## Small molecules matched in native venom from Turkish viper species

Venom from twelve viper species native to Turkey was analysed by LC-MS/MS without reduction, and small molecules were named by matching their fragment spectra to reference libraries. Viper venoms are mixtures dominated by proteins and peptides, such as metalloproteinases, phospholipases and L-amino acid oxidase, but they also carry small organic compounds and short peptides.

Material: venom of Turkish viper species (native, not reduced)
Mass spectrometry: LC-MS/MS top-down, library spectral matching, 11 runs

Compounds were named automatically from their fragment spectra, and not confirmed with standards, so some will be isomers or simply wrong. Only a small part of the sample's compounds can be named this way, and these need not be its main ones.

| Compound | Runs found in |
| --- | --- |
| N-Acetylneuraminic acid | 8/11 |
| Val-Pro-Pro | 5/11 |
| Pyroglutamyl-histidyl-proline | 4/11 |
| Riboflavin | 4/11 |
| FMN | 2/11 |

Riboflavin and FMN are parts of FAD, the flavin cofactor of L-amino acid oxidase, the flavoprotein behind the yellow colour of many viper venoms. N-acetylneuraminic acid is the sialic acid that caps the glycans of many glycoproteins. The short proline-rich peptides recall the proline-rich bradykinin-potentiating peptides of viper venoms, but library matches for such small peptides are tentative.